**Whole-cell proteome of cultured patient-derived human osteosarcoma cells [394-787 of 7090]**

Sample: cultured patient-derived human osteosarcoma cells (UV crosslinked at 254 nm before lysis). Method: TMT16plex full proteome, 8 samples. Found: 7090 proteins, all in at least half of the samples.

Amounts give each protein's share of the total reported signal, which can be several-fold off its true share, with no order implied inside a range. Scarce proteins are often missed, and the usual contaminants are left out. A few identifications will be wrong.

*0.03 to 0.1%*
ACACA; ACADM; ACAT1; ACIN1; ACO1; ACO2; ACTL6A; ACTR2; ACTR3; ADH5; AFG3L2; AHSA1; AIFM1; AK2; AKAP9; AKR1B1; ALDH18A1; ALDH1B1; ALYREF; ANP32A; ANP32B; ANPEP; ANXA4; AP1M1; AP2A1; AP3B1; AP3D1; APEX1.
API5; APMAP; AQR; ARCN1; ARHGAP17; ARHGDIA; ARPC1A; ASCC3; ASNS; ATP5F1C; ATP5PO; ATP6V1A; ATXN2L; BCAP31; BCAT1; BCCIP; BCLAF1; BICD2; BUB3; BZW2; CACYBP; CALU; CAPN1; CAPN2; CARS1; CAST; CCAR2; CCDC88A.
CD2AP; CDC27; CDC37; CDC73; CEBPZ; CENPF; CFL1; CHORDC1; CLIP1; CLUH; CNN3; CNOT1; COL11A1; COL6A2; COLGALT1; COPS4; CORO1C; CPNE1; CSNK2A1; CTNND1; CTSD; CUL3; CUL4B; CUL5; DAP3; DBN1; DDX18; DDX24.
DDX42; DDX47; DDX6; DHX30; DIS3; DKC1; DLAT; DLD; DNAJA2; DNAJC7; DNAJC8; DNM2; DNTTIP2; DOCK7; DPP3; DPYSL2; DPYSL3; DYNC1LI1; EBNA1BP2; ECHS1; EEF1B2; EHD1; EIF2A; EIF2AK2; EIF2S2; EIF2S3; EIF3E; EIF3I.
EIF4G3; EIF5; EIF5A; EMC1; EML4; EPB41L2; ERC1; ESYT1; ETFA; EZR; FAM120A; FAM50A; FARSA; FDPS; FEN1; FERMT2; FH; FKBP3; FKBP5; FNBP1; FRYL; FUBP3; GAPVD1; GBE1; GBF1; GEMIN5; GFPT1; GLG1.
GLS; GNPDA1; GOLGA3; GOLGA4; GOT1; GPS1; GRPEL1; GSPT1; GSTP1; GTF2F2; H1-5; HARS1; HAT1; HDGF; HEATR1; HECTD1; HGS; HK2; HLA-A; HMGB1; HMGB3; HNRNPA3; HNRNPF; HNRNPH1; HNRNPH3; HNRNPL; HNRNPR; HNRNPUL1.
HSPA1B; HSPA4L; HSPB1; IDH3A; IGF2BP1; IGF2R; IK; IKBIP; IPO5; IPO9; ITGB1; KIF11; KIF23; KIF4A; KPNA2; LAMB1; LIMA1; LMAN1; LRRC47; LUZP1; LYAR; MAPRE1; MAT2A; MDN1; MIA3; MOV10; MSH2; MSH6.
MTA2; MTAP; MTHFD1L; MVP; MYO1C; MYO6; NANS; NAP1L1; NARS1; NASP; NBAS; NCAPD2; NDUFAF2; NDUFS1; NDUFV1; NEMF; NEXN; NIBAN2; NKRF; NLN; NNT; NOP2; NOP58; NPLOC4; NSDHL; NSFL1C; NUDCD1; NUP155.
NUP205; NUP214; NUP98; PABPC1; PABPC4; PAFAH1B1; PAK2; PALM2AKAP2; PALS2; PDCD11; PDHB; PDLIM1; PDLIM5; PEPD; PFKL; PFKM; PGM2; PLAA; PLCB3; PLOD1; PLOD3; PNP; PNPT1; POLR2B; PPID; PPIL1; PPME1; PPP1R12A.
PPP2R1A; PPP5C; PREP; PRMT5; PRPF19; PSMA1; PSMA4; PSMA6; PSMC4; PSMC5; PSMD3; PSMD5; PTGR1; PTK7; PTPN1; PTPN11; PUS7; RAB3GAP2; RAB7A; RABGAP1; RAI14; RALY; RANGAP1; RBM12; RBM14; RBM39; RCC2; RCN1.
RDX; RFC2; RFC4; RIF1; RO60; ROCK2; RPAP3; RPL11; RPL12; RPL13; RPL14; RPL15; RPL17; RPL23A; RPL28; RPL6; RPL8; RPS13; RPS24; RPS25; RPS27A; RPS8; RPSA; RTF1; RUVBL1; SACS; SAE1; SAFB.
SARS1; SART3; SCIN; SCP2; SDHB; SEC22B; SEC23IP; SEC63; SEPT2; SEPTIN7; SHMT1; SIN3A; SKIC3; SLC25A24; SLC3A2; SLK; SMARCA5; SMARCC1; SNRPA1; SNRPD2; SNW1; SNX2; SNX6; SON; SPAG9; SRP68; SRSF3; SRSF7.
SSBP1; ST13; STAT3; SUB1; SUCLG2; SUPT5H; SUPT6H; SYNE2; TCERG1; TEX10; THOC1; TJP2; TMX1; TMX3; TNC; TNPO1; TPM1; TRIM25; TSR1; TXNDC5; TXNRD1; U2AF2; UACA; UBA2; UBAP2L; UBE3A; UCHL1; UFL1.
UGDH; UNC45A; UQCRC2; USP14; USP15; USP7; UTP14A; UTP20; UTP4; VARS1; VBP1; VDAC2; VDAC3; VPS26A; VPS35; VRK1; WARS1; WBP11; WDR11; WDR12; WDR43; WDR44; WRNIP1; XPNPEP1; XPOT; YWHAH; ZC3H15; ZC3HAV1.
ZFR; ZNF638.